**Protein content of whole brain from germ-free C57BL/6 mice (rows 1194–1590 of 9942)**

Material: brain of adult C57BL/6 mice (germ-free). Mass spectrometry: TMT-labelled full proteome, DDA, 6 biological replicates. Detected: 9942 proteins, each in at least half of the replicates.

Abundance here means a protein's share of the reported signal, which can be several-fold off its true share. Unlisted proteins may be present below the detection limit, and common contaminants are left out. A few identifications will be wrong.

* Clstn1 (Calsyntenin-1) | 0.015%
* Gak (Cyclin-G-associated kinase) | 0.015%
* Diaph1 (Protein diaphanous homolog 1) | 0.015%
* Gria3 (Glutamate receptor 3) | 0.015%
* Dclk2 (Serine/threonine-protein kinase DCLK2) | 0.015%
* Timm9 (Mitochondrial import inner membrane translocase subunit Tim9) | 0.015%
* Cbx3 (Chromobox protein homolog 3) | 0.015%
* Hpcal1 (Hippocalcin-like protein 1) | 0.015%
* Homer3 (Homer protein homolog 3) | 0.014%
* Raly (RNA-binding protein Raly) | 0.014%
* Hebp1 (Heme-binding protein 1) | 0.014%
* Nipsnap1 (Protein NipSnap homolog 1) | 0.014%
* Snrpd2 (Small nuclear ribonucleoprotein Sm D2) | 0.014%
* Apc (Adenomatous polyposis coli protein) | 0.014%
* Eif2s3x (Eukaryotic translation initiation factor 2 subunit 3, X-linked) | 0.014%
* Fech (Ferrochelatase, mitochondrial) | 0.014%
* Eef1d (Elongation factor 1-delta) | 0.014%
* Snta1 (Alpha-1-syntrophin) | 0.014%
* Ndufs6 (NADH dehydrogenase [ubiquinone] iron-sulfur protein 6, mitochondrial) | 0.014%
* Camkk1 (Calcium/calmodulin-dependent protein kinase kinase 1) | 0.014%
* Tollip (Toll-interacting protein) | 0.014%
* Pdxk (Pyridoxal kinase) | 0.014%
* Sorbs1 (Sorbin and SH3 domain-containing protein 1) | 0.014%
* Anln (Anillin) | 0.014%
* Macroh2a1 (Core histone macro-H2A.1) | 0.014%
* Mfn2 (Mitofusin-2) | 0.014%
* Ptges3 (Prostaglandin E synthase 3) | 0.014%
* Mia3 (Transport and Golgi organization protein 1 homolog) | 0.014%
* Clybl (Citramalyl-CoA lyase, mitochondrial) | 0.014%
* Usp7 (Ubiquitin carboxyl-terminal hydrolase 7) | 0.014%
* Smc3 (Structural maintenance of chromosomes protein 3) | 0.014%
* Ndufab1 (Acyl carrier protein, mitochondrial) | 0.014%
* Kif3b (Kinesin-like protein KIF3B) | 0.014%
* Birc6 (Dual E2 ubiquitin-conjugating enzyme/E3 ubiquitin-protein ligase BIRC6) | 0.014%
* Ap1m1 (AP-1 complex subunit mu-1) | 0.014%
* Aldh1b1 (Aldehyde dehydrogenase X, mitochondrial) | 0.014%
* Vcpip1 (Deubiquitinating protein VCPIP1) | 0.014%
* Tjp2 (Tight junction protein 2) | 0.014%
* Gabrb2 (Gamma-aminobutyric acid receptor subunit beta-2) | 0.014%
* Scg2 (Secretogranin-2) | 0.014%
* Dlgap2 (Disks large-associated protein 2) | 0.014%
* Pycr3 (Pyrroline-5-carboxylate reductase 3) | 0.014%
* Diras2 (GTP-binding protein Di-Ras2) | 0.014%
* Usp24 (Ubiquitin carboxyl-terminal hydrolase 24) | 0.014%
* Ppp2r2a (Serine/threonine-protein phosphatase 2A 55 kDa regulatory subunit B alpha isoform) | 0.014%
* Nfs1 (Cysteine desulfurase) | 0.014%
* Lrrc7 (Leucine-rich repeat-containing protein 7) | 0.014%
* Rbm14 (RNA-binding protein 14) | 0.014%
* Abce1 (ATP-binding cassette sub-family E member 1) | 0.014%
* Rpl5 (Large ribosomal subunit protein uL18) | 0.014%
* Picalm (Phosphatidylinositol-binding clathrin assembly protein) | 0.014%
* Rap1gap (Rap1 GTPase-activating protein 1) | 0.014%
* Srsf3 (Serine/arginine-rich splicing factor 3) | 0.014%
* Mars1 (Methionine--tRNA ligase, cytoplasmic) | 0.014%
* Snx5 (Sorting nexin-5) | 0.014%
* Ndufb10 (NADH dehydrogenase [ubiquinone] 1 beta subcomplex subunit 10) | 0.014%
* FAM120A (Constitutive coactivator of PPAR-gamma-like protein 1) | 0.014%
* Prph (Peripherin) | 0.014%
* Nrxn2 (Neurexin-2) | 0.014%
* Exoc7 (Exocyst complex component 7) | 0.014%
* Cops3 (COP9 signalosome complex subunit 3) | 0.014%
* Fus (RNA-binding protein FUS) | 0.014%
* Sf3b1 (Splicing factor 3B subunit 1) | 0.014%
* Plekha5 (Pleckstrin homology domain-containing, family A member 5) | 0.014%
* Kcnj10 (ATP-sensitive inward rectifier potassium channel 10) | 0.014%
* Snx27 (Sorting nexin-27) | 0.014%
* Maoa (Amine oxidase [flavin-containing] A) | 0.014%
* App (Amyloid-beta precursor protein) | 0.014%
* Gnl1 (Guanine nucleotide-binding protein-like 1) | 0.014%
* Dnajb6 (DnaJ homolog subfamily B member 6) | 0.014%
* Kctd16 (BTB/POZ domain-containing protein KCTD16) | 0.014%
* Ddx46 (Probable ATP-dependent RNA helicase DDX46) | 0.014%
* Akr1b10 (Aldo-keto reductase family 1, member B10 (aldose reductase)) | 0.014%
* Hmgn2 (Non-histone chromosomal protein HMG-17) | 0.014%
* Ddt (D-dopachrome decarboxylase) | 0.014%
* Rnf214 (RING finger protein 214) | 0.014%
* Gabbr2 (Gamma-aminobutyric acid type B receptor subunit 2) | 0.014%
* Itpka (Inositol-trisphosphate 3-kinase A) | 0.014%
* Slc2a3 (Solute carrier family 2, facilitated glucose transporter member 3) | 0.014%
* Trappc8 (Trafficking protein particle complex 8) | 0.014%
* Gad2 (Glutamate decarboxylase 2) | 0.014%
* Chd4 (Chromodomain-helicase-DNA-binding protein 4) | 0.013%
* Dnpep (Aspartyl aminopeptidase) | 0.013%
* Tbcb (Tubulin-folding cofactor B) | 0.013%
* Syngr1 (Synaptogyrin-1) | 0.013%
* Rmdn3 (Regulator of microtubule dynamics protein 3) | 0.013%
* Sacm1l (Phosphatidylinositol-3-phosphatase SAC1) | 0.013%
* Xpo1 (Exportin-1) | 0.013%
* Iqsec3 (IQ motif and SEC7 domain-containing protein 3) | 0.013%
* Klc1 (Kinesin light chain 1) | 0.013%
* Khdrbs1 (KH domain-containing, RNA-binding, signal transduction-associated protein 1) | 0.013%
* Atp5pf (ATP synthase peripheral stalk subunit F6, mitochondrial) | 0.013%
* Aldh18a1 (Delta-1-pyrroline-5-carboxylate synthase) | 0.013%
* Gad1 (Glutamate decarboxylase 1) | 0.013%
* Sf3a1 (Splicing factor 3A subunit 1) | 0.013%
* Nlgn2 (Neuroligin-2) | 0.013%
* Atxn2 (Ataxin-2) | 0.013%
* Inpp5f (Phosphatidylinositide phosphatase SAC2) | 0.013%
* Wfs1 (Wolframin) | 0.013%
* Cst3 (Cystatin-C) | 0.013%
* Atp6v0c (V-type proton ATPase 16 kDa proteolipid subunit c) | 0.013%
* Stxbp5 (Syntaxin-binding protein 5) | 0.013%
* Prex1 (Phosphatidylinositol 3,4,5-trisphosphate-dependent Rac exchanger 1 protein) | 0.013%
* Psmb2 (Proteasome subunit beta type-2) | 0.013%
* Dhrs4 (Dehydrogenase/reductase SDR family member 4) | 0.013%
* Ensa (Alpha-endosulfine) | 0.013%
* Chmp4b (Charged multivesicular body protein 4b) | 0.013%
* Camk1d (Calcium/calmodulin-dependent protein kinase type 1D) | 0.013%
* Pccb (Propionyl-CoA carboxylase beta chain, mitochondrial) | 0.013%
* Ppp1r21 (Protein phosphatase 1 regulatory subunit 21) | 0.013%
* Hepacam (Hepatic and glial cell adhesion molecule) | 0.013%
* Tnks1bp1 (182 kDa tankyrase-1-binding protein) | 0.013%
* Gdap1l1 (Ganglioside-induced differentiation-associated protein 1-like 1) | 0.013%
* Pdhx (Pyruvate dehydrogenase protein X component, mitochondrial) | 0.013%
* Gstm5 (Glutathione S-transferase Mu 5) | 0.013%
* Mprip (Myosin phosphatase Rho-interacting protein) | 0.013%
* Acadm (Medium-chain specific acyl-CoA dehydrogenase, mitochondrial) | 0.013%
* Cbx1 (Chromobox protein homolog 1) | 0.013%
* Dpp3 (Dipeptidyl peptidase 3) | 0.013%
* Dnajc8 (DnaJ homolog subfamily C member 8) | 0.013%
* Psmc4 (26S proteasome regulatory subunit 6B) | 0.013%
* Rpl30 (Large ribosomal subunit protein eL30) | 0.013%
* Pde1a (Dual specificity calcium/calmodulin-dependent 3',5'-cyclic nucleotide phosphodiesterase 1A) | 0.013%
* Syn3 (Synapsin-3) | 0.013%
* Mgll (Monoglyceride lipase) | 0.013%
* Rps20 (Small ribosomal subunit protein uS10) | 0.013%
* Atp2a3 (Sarcoplasmic/endoplasmic reticulum calcium ATPase 3) | 0.013%
* Tacc1 (Transforming acidic coiled-coil-containing protein 1) | 0.013%
* Fn3krp (Ketosamine-3-kinase) | 0.013%
* Golga3 (Golgin subfamily A member 3) | 0.013%
* Txnl1 (Thioredoxin-like protein 1) | 0.013%
* Exoc5 (Exocyst complex component 5) | 0.013%
* Snx3 (Sorting nexin-3) | 0.013%
* Psmd4 (26S proteasome non-ATPase regulatory subunit 4) | 0.013%
* Inpp5a (Inositol polyphosphate-5-phosphatase A) | 0.013%
* Top1 (DNA topoisomerase 1) | 0.013%
* Spart (Spartin) | 0.013%
* Kgd4 (Alpha-ketoglutarate dehydrogenase component 4) | 0.013%
* Mtdh (Protein LYRIC) | 0.013%
* Mark4 (MAP/microtubule affinity-regulating kinase 4) | 0.013%
* Ndufs4 (NADH dehydrogenase [ubiquinone] iron-sulfur protein 4, mitochondrial) | 0.013%
* Gnaz (Guanine nucleotide-binding protein G(z) subunit alpha) | 0.013%
* Bltp3b (Bridge-like lipid transfer protein family member 3B) | 0.013%
* Gnas (Guanine nucleotide-binding protein G(s) subunit alpha isoforms XLas) | 0.013%
* Rhot1 (Mitochondrial Rho GTPase 1) | 0.013%
* Arhgap23 (Rho GTPase-activating protein 23) | 0.013%
* Gja1 (Gap junction alpha-1 protein) | 0.013%
* Nap1l4 (Nucleosome assembly protein 1-like 4) | 0.013%
* Hibch (3-hydroxyisobutyryl-CoA hydrolase, mitochondrial) | 0.013%
* Fmnl2 (Formin-like protein 2) | 0.013%
* Cntn2 (Contactin-2) | 0.013%
* Nploc4 (Nuclear protein localization protein 4 homolog) | 0.013%
* Kbtbd11 (Kelch repeat and BTB domain-containing protein 11) | 0.013%
* Rab11fip5 (Rab11 family-interacting protein 5) | 0.013%
* Cacna2d2 (Voltage-dependent calcium channel subunit alpha-2/delta-2) | 0.013%
* Ipo5 (Importin-5) | 0.013%
* Mtfr1l (Mitochondrial fission regulator 1-like) | 0.013%
* Map1lc3b (Microtubule-associated protein 1 light chain 3 beta) | 0.013%
* Copg1 (Coatomer subunit gamma-1) | 0.013%
* Zfr (Zinc finger RNA-binding protein) | 0.013%
* Tst (Thiosulfate sulfurtransferase) | 0.013%
* Fga (Fibrinogen alpha chain) | 0.013%
* Prrc2a (Protein PRRC2A) | 0.013%
* Rcc2 (Protein RCC2) | 0.013%
* Vps45 (Vacuolar protein sorting-associated protein 45) | 0.013%
* Herc1 (HECT and RLD domain-containing E3 ubiquitin protein ligase family member 1) | 0.013%
* Pitpnm1 (Membrane-associated phosphatidylinositol transfer protein 1) | 0.013%
* Tpm4 (Tropomyosin alpha-4 chain) | 0.013%
* Nid1 (Nidogen-1) | 0.013%
* Rpl12 (Large ribosomal subunit protein uL11) | 0.013%
* Slc25a46 (Mitochondrial outer membrane protein SLC25A46) | 0.013%
* Rab3gap1 (Rab3 GTPase-activating protein catalytic subunit) | 0.013%
* Camkk2 (Calcium/calmodulin-dependent protein kinase kinase 2) | 0.013%
* Luzp1 (Leucine zipper protein 1) | 0.013%
* Cnot1 (CCR4-NOT transcription complex subunit 1) | 0.013%
* Rabggta (Geranylgeranyl transferase type-2 subunit alpha) | 0.013%
* Map1s (Microtubule-associated protein 1S) | 0.013%
* Tars3 (Threonine--tRNA ligase 2, cytoplasmic) | 0.013%
* Pitpnm2 (Membrane-associated phosphatidylinositol transfer protein 2) | 0.013%
* Fry (Protein furry homolog) | 0.013%
* Fxr1 (RNA-binding protein FXR1) | 0.013%
* Slc6a1 (Sodium- and chloride-dependent GABA transporter 1) | 0.013%
* Rab5a (Ras-related protein Rab-5A) | 0.013%
* Nedd4l (E3 ubiquitin-protein ligase NEDD4-like) | 0.013%
* Sncb (Beta-synuclein) | 0.013%
* Hnrnpul1 (Heterogeneous nuclear ribonucleoprotein U-like protein 1) | 0.013%
* Txnrd1 (Thioredoxin reductase 1, cytoplasmic) | 0.013%
* Arfgef3 (Brefeldin A-inhibited guanine nucleotide-exchange protein 3) | 0.013%
* Acta1 (Actin, alpha skeletal muscle) | 0.013%
* Arhgap5 (Rho GTPase-activating protein 5) | 0.013%
* Znf638 (Zinc finger protein 638) | 0.013%
* Elob (Elongin-B) | 0.013%
* Acsl3 (Fatty acid CoA ligase Acsl3) | 0.013%
* Acin1 (Apoptotic chromatin condensation inducer in the nucleus) | 0.013%
* Sec22b (Vesicle-trafficking protein SEC22b) | 0.013%
* Tardbp (TAR DNA-binding protein 43) | 0.012%
* Snx2 (Sorting nexin-2) | 0.012%
* Eif4g2 (Eukaryotic translation initiation factor 4 gamma 2) | 0.012%
* Plpp3 (Phospholipid phosphatase 3) | 0.012%
* Wdr48 (WD repeat-containing protein 48) | 0.012%
* Plxnb1 (Plexin-B1) | 0.012%
* Rasgrf1 (Ras-specific guanine nucleotide-releasing factor 1) | 0.012%
* Usp8 (Ubiquitin carboxyl-terminal hydrolase 8) | 0.012%
* Slc6a17 (Sodium-dependent neutral amino acid transporter SLC6A17) | 0.012%
* Ccar1 (Cell division cycle and apoptosis regulator protein 1) | 0.012%
* Fermt2 (Fermitin family homolog 2) | 0.012%
* Eml1 (Echinoderm microtubule-associated protein-like 1) | 0.012%
* Chgb (Secretogranin-1) | 0.012%
* Rps14 (Small ribosomal subunit protein uS11) | 0.012%
* Oga (Protein O-GlcNAcase) | 0.012%
* Atp6v1f (V-type proton ATPase subunit F) | 0.012%
* Pepd (Xaa-Pro dipeptidase) | 0.012%
* Rpl19 (Large ribosomal subunit protein eL19) | 0.012%
* Amer2 (APC membrane recruitment protein 2) | 0.012%
* Stard10 (START domain-containing protein 10) | 0.012%
* Hsd17b4 (Peroxisomal multifunctional enzyme type 2) | 0.012%
* Gapvd1 (GTPase-activating protein and VPS9 domain-containing protein 1) | 0.012%
* Psmb1 (Proteasome subunit beta type-1) | 0.012%
* Osbpl6 (Oxysterol-binding protein-related protein 6) | 0.012%
* Rplp0 (Large ribosomal subunit protein uL10) | 0.012%
* Sms (Spermine synthase) | 0.012%
* Akr7a2 (Aflatoxin B1 aldehyde reductase member 2) | 0.012%
* Gng7 (Guanine nucleotide-binding protein G(I)/G(S)/G(O) subunit gamma-7) | 0.012%
* Apoa1 (Apolipoprotein A-I) | 0.012%
* Ak5 (Adenylate kinase isoenzyme 5) | 0.012%
* Hectd1 (E3 ubiquitin-protein ligase HECTD1) | 0.012%
* Cnksr2 (Connector enhancer of kinase suppressor of ras 2) | 0.012%
* Cars1 (Cysteine--tRNA ligase, cytoplasmic) | 0.012%
* Actr3b (Actin-related protein 3B) | 0.012%
* Tecpr1 (Tectonin beta-propeller repeat-containing protein 1) | 0.012%
* Ipo7 (Importin-7) | 0.012%
* Bcr (Breakpoint cluster region protein) | 0.012%
* Nptxr (Neuronal pentraxin receptor) | 0.012%
* Strn (Striatin) | 0.012%
* Oplah (5-oxoprolinase) | 0.012%
* Elmo2 (Engulfment and cell motility protein 2) | 0.012%
* Pde4b (Phosphodiesterase) | 0.012%
* Xpnpep1 (Xaa-Pro aminopeptidase 1) | 0.012%
* Dnajc13 (DnaJ heat shock protein family (Hsp40) member C13) | 0.012%
* Dhx15 (ATP-dependent RNA helicase DHX15) | 0.012%
* Serbp1 (SERPINE1 mRNA-binding protein 1) | 0.012%
* Ppm1h (Protein phosphatase 1H) | 0.012%
* Dhrs1 (Dehydrogenase/reductase SDR family member 1) | 0.012%
* Psd (PH and SEC7 domain-containing protein 1) | 0.012%
* Sec24c (Sec24-related gene family, member C (S. cerevisiae)) | 0.012%
* Magi2 (Membrane-associated guanylate kinase, WW and PDZ domain-containing protein 2) | 0.012%
* Ajm1 (Apical junction component 1 homolog) | 0.012%
* Rab35 (Ras-related protein Rab-35) | 0.012%
* Nptx1 (Neuronal pentraxin-1) | 0.012%
* Mapk3 (Mitogen-activated protein kinase 3) | 0.012%
* Gsta4 (Glutathione S-transferase A4) | 0.012%
* Maob (Amine oxidase [flavin-containing] B) | 0.012%
* Mlec (Malectin) | 0.012%
* Cldn11 (Claudin-11) | 0.012%
* Sncg (Gamma-synuclein) | 0.012%
* Tnpo2 (Transportin-2) | 0.012%
* Sparcl1 (SPARC-like protein 1) | 0.012%
* Rb1cc1 (RB1-inducible coiled-coil protein 1) | 0.012%
* Dlgap4 (Disks large-associated protein 4) | 0.012%
* Agk (Acylglycerol kinase, mitochondrial) | 0.012%
* Nolc1 (Nucleolar and coiled-body phosphoprotein 1) | 0.012%
* Tcea1 (Transcription elongation factor A protein 1) | 0.012%
* Psmb7 (Proteasome subunit beta type-7) | 0.012%
* Zzef1 (Zinc finger ZZ-type and EF-hand domain-containing protein 1) | 0.012%
* Epn2 (Epsin-2) | 0.012%
* Mtx1 (Metaxin-1) | 0.012%
* Ptk2 (Focal adhesion kinase 1) | 0.012%
* Braf (Serine/threonine-protein kinase B-raf) | 0.012%
* Acad9 (Complex I assembly factor ACAD9, mitochondrial) | 0.012%
* Exoc8 (Exocyst complex component 8) | 0.012%
* Arhgap39 (Rho GTPase-activating protein 39) | 0.012%
* Capn2 (Calpain-2 catalytic subunit) | 0.012%
* Dync1i1 (Cytoplasmic dynein 1 intermediate chain 1) | 0.012%
* Mast1 (Microtubule-associated serine/threonine-protein kinase 1) | 0.012%
* Ranbp1 (Ran-specific GTPase-activating protein) | 0.012%
* Caprin1 (Caprin-1) | 0.012%
* Eftud2 (116 kDa U5 small nuclear ribonucleoprotein component) | 0.012%
* Farp1 (FERM, ARHGEF and pleckstrin domain-containing protein 1) | 0.012%
* Hnrnpdl (Heterogeneous nuclear ribonucleoprotein D-like) | 0.012%
* Apeh (Acylamino-acid-releasing enzyme) | 0.012%
* Ptprn2 (Receptor-type tyrosine-protein phosphatase N2) | 0.012%
* Cops4 (COP9 signalosome complex subunit 4) | 0.012%
* Ap3m2 (AP-3 complex subunit mu-2) | 0.012%
* Slc25a18 (Mitochondrial glutamate carrier 2) | 0.012%
* Cyb5r3 (NADH-cytochrome b5 reductase 3) | 0.012%
* Mtch2 (Mitochondrial carrier homolog 2) | 0.012%
* Fdps (Farnesyl pyrophosphate synthase) | 0.012%
* Cacnb4 (Voltage-dependent L-type calcium channel subunit beta-4) | 0.012%
* Arhgef11 (Rho guanine nucleotide exchange factor (GEF) 11) | 0.012%
* Bcap31 (B-cell receptor-associated protein 31) | 0.012%
* Spag9 (C-Jun-amino-terminal kinase-interacting protein 4) | 0.012%
* Src (Proto-oncogene tyrosine-protein kinase Src) | 0.012%
* Cat (Catalase) | 0.012%
* Heatr5b (HEAT repeat-containing protein 5B) | 0.012%
* Eif3h (Eukaryotic translation initiation factor 3 subunit H) | 0.012%
* Sf3b2 (Splicing factor 3B subunit 2) | 0.012%
* Mlf2 (Myeloid leukemia factor 2) | 0.012%
* Trnt1 (CCA tRNA nucleotidyltransferase 1, mitochondrial) | 0.012%
* Pkp4 (Plakophilin-4) | 0.011%
* Naxd (ATP-dependent (S)-NAD(P)H-hydrate dehydratase) | 0.011%
* Psmd12 (26S proteasome non-ATPase regulatory subunit 12) | 0.011%
* Ralgapb (Ral GTPase-activating protein subunit beta) | 0.011%
* Tns1 (Tensin-1) | 0.011%
* Adcy9 (Adenylate cyclase type 9) | 0.011%
* Lgalsl (Galectin-related protein) | 0.011%
* Slmap (Sarcolemmal membrane-associated protein) | 0.011%
* Fam98b (Protein FAM98B) | 0.011%
* Ago2 (Protein argonaute-2) | 0.011%
* Pip4k2a (Phosphatidylinositol 5-phosphate 4-kinase type-2 alpha) | 0.011%
* Bcas3 (BCAS3 microtubule associated cell migration factor) | 0.011%
* Pak2 (Serine/threonine-protein kinase PAK 2) | 0.011%
* Ablim2 (Actin-binding LIM protein 2) | 0.011%
* Tfam (Transcription factor A, mitochondrial) | 0.011%
* Tsc2 (Tuberin) | 0.011%
* Larp1 (La-related protein 1) | 0.011%
* Sf3b3 (Splicing factor 3B subunit 3) | 0.011%
* Smarca5 (SWI/SNF-related matrix-associated actin-dependent regulator of chromatin subfamily A member 5) | 0.011%
* Eif3b (Eukaryotic translation initiation factor 3 subunit B) | 0.011%
* Ppm1e (Protein phosphatase 1E) | 0.011%
* Sphkap (A-kinase anchor protein SPHKAP) | 0.011%
* Cryab (Alpha-crystallin B chain) | 0.011%
* Bclaf1 (Bcl-2-associated transcription factor 1) | 0.011%
* Ppm1g (Protein phosphatase 1G) | 0.011%
* Pgrmc1 (Membrane-associated progesterone receptor component 1) | 0.011%
* Dock10 (Dedicator of cytokinesis protein 10) | 0.011%
* Ubqln2 (Ubiquilin-2) | 0.011%
* Lrrc57 (Leucine-rich repeat-containing protein 57) | 0.011%
* Ran (GTP-binding nuclear protein Ran) | 0.011%
* Shisa7 (Protein shisa-7) | 0.011%
* Gsr (Glutathione reductase, mitochondrial) | 0.011%
* Lrrc47 (Leucine-rich repeat-containing protein 47) | 0.011%
* Tsg101 (Tumor susceptibility gene 101 protein) | 0.011%
* Camsap1 (Calmodulin-regulated spectrin-associated protein 1) | 0.011%
* Grhpr (Glyoxylate reductase/hydroxypyruvate reductase) | 0.011%
* Isyna1 (Inositol-3-phosphate synthase 1) | 0.011%
* Pacsin2 (Protein kinase C and casein kinase substrate in neurons protein 2) | 0.011%
* Synrg (Synergin gamma) | 0.011%
* Inf2 (Inverted formin-2) | 0.011%
* Tmem30a (Cell cycle control protein 50A) | 0.011%
* Tbc1d10b (TBC1 domain family member 10B) | 0.011%
* Copb2 (Coatomer subunit beta') | 0.011%
* Dab2ip (Disabled homolog 2-interacting protein) | 0.011%
* Vps50 (Syndetin) | 0.011%
* Hnmt (Histamine N-methyltransferase) | 0.011%
* Dmd (Dystrophin) | 0.011%
* Srp54 (Signal recognition particle subunit SRP54) | 0.011%
* Nomo1 (BOS complex subunit NOMO1) | 0.011%
* Gcc2 (GRIP and coiled-coil domain-containing protein 2) | 0.011%
* Osbp (Oxysterol-binding protein 1) | 0.011%
* Rps26 (Small ribosomal subunit protein eS26) | 0.011%
* Daam2 (Disheveled-associated activator of morphogenesis 2) | 0.011%
* Copg2 (Coatomer subunit gamma-2) | 0.011%
* Cplx2 (Complexin-2) | 0.011%
* Acot13 (Acyl-coenzyme A thioesterase 13) | 0.011%
* Map2k4 (Dual specificity mitogen-activated protein kinase kinase 4) | 0.011%
* Vgf (Neurosecretory protein VGF) | 0.011%
* Nop56 (Nucleolar protein 56) | 0.011%
* Vwa5a (von Willebrand factor A domain-containing protein 5A) | 0.011%
* Ccdc93 (Coiled-coil domain-containing protein 93) | 0.011%
* Cracd (Capping protein-inhibiting regulator of actin dynamics) | 0.011%
* Pmpca (Mitochondrial-processing peptidase subunit alpha) | 0.011%
* Sord (Sorbitol dehydrogenase) | 0.011%
* Nmt1 (Glycylpeptide N-tetradecanoyltransferase 1) | 0.011%
* Akap9 (A-kinase anchor protein 9) | 0.011%
* Plxnb2 (Plexin-B2) | 0.011%
* Prmt1 (Protein arginine N-methyltransferase 1) | 0.011%
* Scyl2 (SCY1-like protein 2) | 0.011%
* Ubtf (Nucleolar transcription factor 1) | 0.011%
* Prkcd (Protein kinase C delta type) | 0.011%
* Limch1 (LIM and calponin homology domains-containing protein 1) | 0.011%
* Pgam5 (Serine/threonine-protein phosphatase PGAM5, mitochondrial) | 0.011%
* Stx12 (Syntaxin-12) | 0.011%
* Map7 (Ensconsin) | 0.011%
* Cacna1b (Voltage-dependent N-type calcium channel subunit alpha-1B) | 0.011%
* Sae1 (SUMO-activating enzyme subunit 1) | 0.011%
* Czib (CXXC motif containing zinc binding protein) | 0.011%
* Syt2 (Synaptotagmin-2) | 0.011%
* Ruvbl2 (RuvB-like 2) | 0.011%
* Crk (Adapter molecule crk) | 0.011%
* Cdv3 (Protein CDV3) | 0.011%
* Lgi3 (Leucine-rich repeat LGI family member 3) | 0.011%
* Smap2 (Stromal membrane-associated protein 2) | 0.011%
* Abcb1a (ATP-dependent translocase ABCB1) | 0.011%
* Dcun1d1 (DCN1-like protein 1) | 0.011%
* Prkar2a (cAMP-dependent protein kinase type II-alpha regulatory subunit) | 0.011%
* Gucy1a2 (guanylate cyclase) | 0.011%
* Adgrl3 (Adhesion G protein-coupled receptor L3) | 0.011%
* Slc4a8 (Electroneutral sodium bicarbonate exchanger 1) | 0.011%
* Sugp2 (SURP and G-patch domain-containing protein 2) | 0.011%
* Enpp6 (Glycerophosphocholine cholinephosphodiesterase ENPP6) | 0.011%
* Necab2 (N-terminal EF-hand calcium-binding protein 2) | 0.011%
* Tp53bp1 (TP53-binding protein 1) | 0.011%
* Dnajc7 (DnaJ homolog subfamily C member 7) | 0.011%
* Rps5 (Small ribosomal subunit protein uS7) | 0.011%
* Nmral1 (NmrA-like family domain-containing protein 1) | 0.011%
* Ruvbl1 (RuvB-like 1) | 0.011%
* Ahcyl2 (Putative adenosylhomocysteinase 3) | 0.011%